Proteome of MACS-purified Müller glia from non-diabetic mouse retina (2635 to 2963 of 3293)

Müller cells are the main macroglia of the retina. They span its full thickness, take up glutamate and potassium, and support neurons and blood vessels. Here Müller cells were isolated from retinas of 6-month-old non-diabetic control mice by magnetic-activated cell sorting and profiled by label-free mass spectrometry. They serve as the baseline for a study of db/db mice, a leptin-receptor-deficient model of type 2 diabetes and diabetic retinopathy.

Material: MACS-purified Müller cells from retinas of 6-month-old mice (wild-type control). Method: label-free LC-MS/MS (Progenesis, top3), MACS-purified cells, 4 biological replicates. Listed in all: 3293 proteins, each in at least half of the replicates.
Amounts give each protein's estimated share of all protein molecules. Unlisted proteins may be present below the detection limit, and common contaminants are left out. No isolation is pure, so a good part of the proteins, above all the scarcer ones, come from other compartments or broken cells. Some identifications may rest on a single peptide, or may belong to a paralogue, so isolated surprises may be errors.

2635. EFR3A  5.3 ppm
2636. COX7A1  5.3 ppm
2637. VPS18  5.3 ppm
2638. APPL2  5.3 ppm
2639. GRB2  5.3 ppm
2640. CACYBP Cacybp  5.3 ppm
2641. PIP4K2C  5.3 ppm
2642. SBF1  5.3 ppm
2643. SLC5A3  5.3 ppm
2644. TIMM17B  5.2 ppm
2645. TRIQK Triqk  5.2 ppm
2646. UBE4A  5.2 ppm
2647. U2AF2  5.2 ppm
2648. PTGS2  5.2 ppm
2649. GNG10  5.2 ppm
2650. ALCAM Alcam  5.2 ppm
2651. AI314180  5.2 ppm
2652. ABCB10  5.2 ppm
2653. PI4K2A  5.1 ppm
2654. KCNAB2 Kcnab2  5.1 ppm
2655. RPTOR Rptor  5.1 ppm
2656. ARPC5L  5.1 ppm
2657. CMTM8  5.1 ppm
2658. MTPAP Mtpap  5.1 ppm
2659. FAM120C Constitutive coactivator of PPAR-gamma-like protein 2 isoform X1 from Odobenus rosmarus  5.1 ppm
2660. ELAVL1 Elavl1  5.1 ppm
2661. DYNC2H1  5 ppm
2662. SNRPB2 Snrpb2  5 ppm
2663. RPLP2  5 ppm
2664. DNAJC3 Dnajc3  5 ppm
2665. SCRN2  5 ppm
2666. PIGG  5 ppm
2667. PKP4  5 ppm
2668. PPP4C  5 ppm
2669. UGT1A6A  5 ppm
2670. DBN1  5 ppm
2671. COQ9  5 ppm
2672. SHOC2  5 ppm
2673. RAB24  4.9 ppm
2674. CEP126  4.9 ppm
2675. PANK4  4.9 ppm
2676. ADAM10  4.9 ppm
2677. KCTD8  4.9 ppm
2678. PDK2  4.9 ppm
2679. AGPS  4.9 ppm
2680. LIPT2  4.9 ppm
2681. ACP2  4.9 ppm
2682. TRAPPC9 Trappc9  4.9 ppm
2683. DPY19L1  4.9 ppm
2684. EIF2B2  4.9 ppm
2685. DPY19L3  4.9 ppm
2686. SRP68  4.9 ppm
2687. PEX14  4.9 ppm
2688. HMGCS1 Hmgcs1  4.8 ppm
2689. ELAVL2 Elavl2  4.8 ppm
2690. IGTP  4.8 ppm
2691. MYO18A  4.8 ppm
2692. RAP2A  4.8 ppm
2693. INO80  4.8 ppm
2694. ATG3  4.8 ppm
2695. NDC80  4.8 ppm
2696. OSGEP Osgep  4.8 ppm
2697. RAD21L  4.8 ppm
2698. NECAP1 Necap1  4.8 ppm
2699. SLC8A2  4.8 ppm
2700. FBL  4.8 ppm
2701. YTHDF1 Ythdf1  4.7 ppm
2702. MAP2  4.7 ppm
2703. PACSIN3 Pacsin3  4.7 ppm
2704. STAT5B  4.7 ppm
2705. 4921524L21RIK  4.7 ppm
2706. LMBRD2 Lmbrd2  4.7 ppm
2707. EPS15  4.7 ppm
2708. GBA  4.6 ppm
2709. TAPBP Tapbp  4.6 ppm
2710. FKBP5  4.6 ppm
2711. PLD3  4.6 ppm
2712. LUC7L3  4.6 ppm
2713. PROSC Prosc  4.6 ppm
2714. SEC14L1  4.6 ppm
2715. TSPAN31 Tspan31  4.5 ppm
2716. RASA1  4.5 ppm
2717. ATP6V0D2  4.5 ppm
2718. EEFSEC Eefsec  4.5 ppm
2719. TMTC3  4.5 ppm
2720. VPS52  4.5 ppm
2721. KCNV2  4.5 ppm
2722. WDR77  4.5 ppm
2723. 1700066M21RIK  4.5 ppm
2724. PTMS  4.5 ppm
2725. THOP1  4.5 ppm
2726. TARS2  4.5 ppm
2727. DOCK9  4.4 ppm
2728. CEBPZOS Cebpzos  4.4 ppm
2729. PLEKHS1 Plekhs1  4.4 ppm
2730. ATP9A  4.4 ppm
2731. COASY Coasy  4.4 ppm
2732. TAMM41  4.4 ppm
2733. GIT1  4.4 ppm
2734. PTK7  4.4 ppm
2735. IPO11  4.4 ppm
2736. FMNL3  4.3 ppm
2737. GALK2  4.3 ppm
2738. ALG1  4.3 ppm
2739. TBC1D12  4.3 ppm
2740. DAK  4.3 ppm
2741. PURG  4.3 ppm
2742. DDX58  4.3 ppm
2743. THEM4  4.3 ppm
2744. CALB1  4.3 ppm
2745. JAM2  4.3 ppm
2746. PROM1  4.3 ppm
2747. OGFR  4.3 ppm
2748. PEPD  4.2 ppm
2749. HIGD2A  4.2 ppm
2750. ANTXR1 Antxr1  4.2 ppm
2751. RPL29  4.2 ppm
2752. SLC25A16  4.2 ppm
2753. EPB4.1L5  4.2 ppm
2754. TAPT1  4.2 ppm
2755. GRIK2  4.2 ppm
2756. LIMS1  4.2 ppm
2757. CD177  4.2 ppm
2758. TOP1  4.1 ppm
2759. SLC43A3  4.1 ppm
2760. E430025E21RIK  4.1 ppm
2761. ATL1  4.1 ppm
2762. EFNB1  4.1 ppm
2763. NLRP4F  4.1 ppm
2764. SYT2  4.1 ppm
2765. SPAG9  4.1 ppm
2766. GABRA3 Gabra3  4.1 ppm
2767. SERHL Serhl  4.1 ppm
2768. PGS1  4.1 ppm
2769. NSDHL Nsdhl  4.1 ppm
2770. KIDINS220 Kidins220 from Macaca nemestrina  4 ppm
2771. GAPVD1 Gapvd1  4 ppm
2772. MBLAC2 Mblac2  4 ppm
2773. PEX5L  4 ppm
2774. CYP2AB1  4 ppm
2775. PPAP2C  4 ppm
2776. RPH3A  4 ppm
2777. ANAPC2 Anapc2  4 ppm
2778. EML4  4 ppm
2779. SEC14L2  4 ppm
2780. RABAC1 Rabac1  4 ppm
2781. UPF1  4 ppm
2782. ILK  4 ppm
2783. MIA3  4 ppm
2784. EIF2B4  4 ppm
2785. PRDM10  4 ppm
2786. SLC22A23  4 ppm
2787. GM20425  3.9 ppm
2788. EIF2B5  3.9 ppm
2789. VPS4A  3.9 ppm
2790. GALNT1 Galnt1  3.9 ppm
2791. CHKB  3.9 ppm
2792. ADSS  3.9 ppm
2793. RAB12  3.9 ppm
2794. NEK9  3.9 ppm
2795. CMTR1  3.9 ppm
2796. UBA7  3.9 ppm
2797. TAF1A  3.9 ppm
2798. Olfr164 Olfactory receptor from Phodopus roborovskii  3.9 ppm
2799. CD82  3.9 ppm
2800. ACYP1  3.9 ppm
2801. GRM6  3.9 ppm
2802. NIPSNAP3B Nipsnap3b  3.8 ppm
2803. NDUFAF7 Ndufaf7  3.8 ppm
2804. PHYHIP Phyhip  3.8 ppm
2805. ECHDC2 Echdc2  3.8 ppm
2806. CHM  3.8 ppm
2807. GRPEL1 Grpel1  3.8 ppm
2808. CYP4F14  3.8 ppm
2809. DIRAS1 Diras1  3.8 ppm
2810. MAPT  3.8 ppm
2811. PLRG1  3.8 ppm
2812. UCKL1  3.8 ppm
2813. POLG2  3.8 ppm
2814. EPS15L1  3.8 ppm
2815. ANXA3  3.7 ppm
2816. SLC25A40  3.7 ppm
2817. FOXP1  3.7 ppm
2818. STAT3  3.7 ppm
2819. ACAD10  3.7 ppm
2820. USP47  3.7 ppm
2821. CYSTM1 Cystm1  3.7 ppm
2822. DAAM1  3.7 ppm
2823. FLNB  3.7 ppm
2824. ARFGEF2 Arfgef2  3.7 ppm
2825. MYO1B  3.7 ppm
2826. TOMM34  3.7 ppm
2827. CYP4F18  3.6 ppm
2828. SPG7  3.6 ppm
2829. CUL2  3.6 ppm
2830. ARG2  3.6 ppm
2831. PRR12  3.6 ppm
2832. LRRC8D  3.6 ppm
2833. PRKAG2 Prkag2  3.6 ppm
2834. FKBP11  3.6 ppm
2835. KCNA6  3.6 ppm
2836. CNR1  3.6 ppm
2837. MAPK8IP3  3.6 ppm
2838. ITM2B  3.6 ppm
2839. GNL1  3.6 ppm
2840. MOB3B  3.6 ppm
2841. ENTPD3 Entpd3  3.6 ppm
2842. YES1  3.6 ppm
2843. PRKCD Prkcd  3.5 ppm
2844. TAP1  3.5 ppm
2845. LMF1  3.5 ppm
2846. NDUFAF6 Ndufaf6  3.5 ppm
2847. NOP58  3.5 ppm
2848. GALNT13 Galnt13  3.5 ppm
2849. PHYHD1 Phyhd1  3.5 ppm
2850. SMIM4  3.5 ppm
2851. UAP1  3.5 ppm
2852. UBE2O  3.5 ppm
2853. ZFYVE1 Zfyve1  3.5 ppm
2854. DIP2C  3.5 ppm
2855. D630045J12Rik D630045J12Rik protein from Phodopus roborovskii  3.5 ppm
2856. ZER1  3.5 ppm
2857. STARD7 Stard7  3.5 ppm
2858. EPN3  3.5 ppm
2859. ANO6  3.5 ppm
2860. CRLF3  3.5 ppm
2861. CPNE1  3.5 ppm
2862. HTRA2  3.5 ppm
2863. BROX  3.4 ppm
2864. CDC42BPB  3.4 ppm
2865. CRK  3.4 ppm
2866. PDPK1  3.4 ppm
2867. PRUNE2 Prune2  3.4 ppm
2868. SEPT1  3.4 ppm
2869. FKBP10  3.4 ppm
2870. ELOVL5 Elovl5  3.4 ppm
2871. FN3K  3.4 ppm
2872. CUL4A  3.4 ppm
2873. HELZ2  3.3 ppm
2874. BC017643  3.3 ppm
2875. FAM134A Family with sequence similarity 134, member A from Nothobranchius rachovii  3.3 ppm
2876. SLC29A1  3.3 ppm
2877. ITPR1  3.3 ppm
2878. MAP2K2  3.3 ppm
2879. INPP4B  3.3 ppm
2880. MIPEP Mipep  3.3 ppm
2881. SF3A2  3.3 ppm
2882. TBC1D9B  3.3 ppm
2883. SLC9A7  3.3 ppm
2884. GLB1L2  3.2 ppm
2885. SNRPA1 Snrpa1  3.2 ppm
2886. SLC18A2  3.2 ppm
2887. WDR13  3.2 ppm
2888. PPP2CB  3.2 ppm
2889. SNRPE Snrpe  3.2 ppm
2890. FIBP  3.2 ppm
2891. BCKDK Bckdk  3.2 ppm
2892. ARFGEF1 Arfgef1  3.2 ppm
2893. AAGAB Aagab  3.2 ppm
2894. ALKBH5 Alkbh5  3.2 ppm
2895. PDE3A  3.2 ppm
2896. POGLUT1 Poglut1  3.2 ppm
2897. CYB561D2 ascorbate ferrireductase (transmembrane) from Equus przewalskii  3.2 ppm
2898. GDPD5  3.2 ppm
2899. 5430421N21RIK  3.1 ppm
2900. SLC48A1  3.1 ppm
2901. SLC12A4  3.1 ppm
2902. RGS18  3.1 ppm
2903. DYSF  3.1 ppm
2904. PTAR1  3.1 ppm
2905. ccdc141 Uncharacterized protein ccdc141 isoform X1 from Parambassis ranga  3.1 ppm
2906. DCUN1D1  3.1 ppm
2907. CLPX  3.1 ppm
2908. ITIH3  3.1 ppm
2909. FAM210B FAM210B isoform 1 from Pongo abelii  3 ppm
2910. SRSF5  3 ppm
2911. TMEM256 Transmembrane protein 256 from Orycteropus afer  3 ppm
2912. GLMN  3 ppm
2913. TFAM  3 ppm
2914. SCAF4  3 ppm
2915. KCNC1  3 ppm
2916. MMGT1  3 ppm
2917. SLC12A6  3 ppm
2918. RIC8  3 ppm
2919. KCTD14  3 ppm
2920. KDM5D  3 ppm
2921. PHKG2  2.9 ppm
2922. ARFGAP1 Arfgap1  2.9 ppm
2923. KRTCAP2 Krtcap2  2.9 ppm
2924. POMGNT2 Pomgnt2  2.9 ppm
2925. STRN4  2.9 ppm
2926. ULK4  2.9 ppm
2927. GMPS  2.9 ppm
2928. EIF4G3  2.9 ppm
2929. GRIK1  2.9 ppm
2930. ITPR2  2.9 ppm
2931. MPP5  2.9 ppm
2932. AKT1  2.9 ppm
2933. TMED3  2.9 ppm
2934. SEC24A  2.9 ppm
2935. GCC2  2.8 ppm
2936. DNAJC10 Dnajc10  2.8 ppm
2937. TTC19  2.8 ppm
2938. IMMT  2.8 ppm
2939. RALGAPB Ralgapb  2.8 ppm
2940. NCKIPSD Nckipsd  2.8 ppm
2941. ISCA1  2.8 ppm
2942. DPP10  2.8 ppm
2943. LSAMP Lsamp  2.8 ppm
2944. DBR1  2.8 ppm
2945. PPP6C  2.8 ppm
2946. PIGO  2.8 ppm
2947. CNNM3  2.7 ppm
2948. PTRF  2.7 ppm
2949. SNTA1  2.7 ppm
2950. PTPRS Ptprs  2.7 ppm
2951. STAG2  2.7 ppm
2952. NFS1  2.7 ppm
2953. TTC8  2.7 ppm
2954. LPGAT1 Lpgat1  2.7 ppm
2955. EMD  2.7 ppm
2956. CLYBL Clybl  2.7 ppm
2957. AGPAT5 Agpat5  2.7 ppm
2958. ARL15  2.6 ppm
2959. SNX17  2.6 ppm
2960. MAN2A2  2.6 ppm
2961. INSR  2.6 ppm
2962. SUPT5  2.6 ppm
2963. PURB  2.6 ppm